Title: Uncharacterized protein C11orf52 homolog (Q9D8L0), Mus musculus

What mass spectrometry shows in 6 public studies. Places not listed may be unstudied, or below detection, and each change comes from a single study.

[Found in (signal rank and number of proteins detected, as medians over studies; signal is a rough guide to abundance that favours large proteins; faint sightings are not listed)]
- MIN6 cells [#1500 of 8300 (1 study)]

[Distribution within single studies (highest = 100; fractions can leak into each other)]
- fractions of 4T1 cells: small extracellular vesicles 100, large extracellular vesicles 29, 2800 g pellet 21

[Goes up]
- 4 weeks vs 1 week of age, in kidney of C57BL/6J mice: 5.2× (n=10)

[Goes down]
- Foxn1 overexpression vs GFP control, both in normoxia, in cultured mouse keratinocytes co-cultured with dermal fibroblasts: 1.8×
- Foxn1 overexpression vs GFP control, both in hypoxia, in cultured mouse keratinocytes co-cultured with dermal fibroblasts: 2.5×
- Tmed6 knockdown vs control, in mouse MIN6 pancreatic beta-cells: 1.6× (n=4)

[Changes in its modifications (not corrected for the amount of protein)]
- S92 phosphorylation (Q9D8L0): Fgfr2 lacking exon 18 overexpression vs GFP, in mouse NMuMG mammary epithelial cells stably expressing the indicated construct: quantified only in GFP control (n=4)
- Y79 phosphorylation (Q9D8L0): partial hepatectomy vs control, in liver of mice: 2× higher (n=7)
- Y79 phosphotyrosine (Q9D8L0): Fgfr2 lacking exon 18 vs full-length Fgfr2, in mouse NMuMG mammary epithelial cells stably expressing the indicated construct: 3× lower (n=3)